Break repair meiotic recombinase recruitment factor 1 (Brme1), Mus musculus

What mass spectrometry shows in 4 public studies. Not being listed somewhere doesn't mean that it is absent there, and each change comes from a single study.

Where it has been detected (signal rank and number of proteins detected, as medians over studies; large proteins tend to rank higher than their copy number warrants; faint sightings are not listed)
- MII oocytes: no. 2800 of 5200 (2 studies, 2400 to 3300)
- late 1-cell embryo: no. 3000 of 5200 (2 studies, 2500 to 3500)
- round spermatids: no. 4200 of 7000 (1 study)

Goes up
- sorted male germ cells from mouse testis | zygotene vs leptotene spermatocytes | 5.3x (n=3)

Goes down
- oocyte-like cells (mini-oocytes) induced in culture from mouse embryonic stem cells vs fully grown oocytes collected from ovaries of mice | 4F mini-oocytes (day 21) vs in vivo fully grown oocytes | 4.5x (n=3)
- oocyte-like cells (mini-oocytes) induced in culture from mouse embryonic stem cells vs fully grown oocytes collected from ovaries of mice | 8F mini-oocytes (day 21) vs in vivo fully grown oocytes | 4.8x (n=3)
- sorted male germ cells from mouse testis | early pachytene vs zygotene spermatocytes | 1.5x (n=3)